## Schizosaccharomyces pombe nup184 (Nucleoporin nup184)

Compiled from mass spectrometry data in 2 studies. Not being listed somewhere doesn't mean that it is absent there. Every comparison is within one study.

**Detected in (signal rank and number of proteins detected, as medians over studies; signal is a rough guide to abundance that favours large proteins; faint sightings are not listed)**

cultured cells  no. 1200 of 3000 (2 studies, 1200 to 1300)

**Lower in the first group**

thiamine (4 h, slp1 repression) vs 0 h, in fission yeast p41-nmt1:slp1 cells grown in EMM: 1.9x (n=4)
thiamine (5 h, slp1 repression) vs 0 h, in fission yeast p41-nmt1:slp1 cells grown in EMM: 2.8x (n=4)
thiamine (6 h, slp1 repression) vs 0 h, in fission yeast p41-nmt1:slp1 cells grown in EMM: 1.8x (n=4)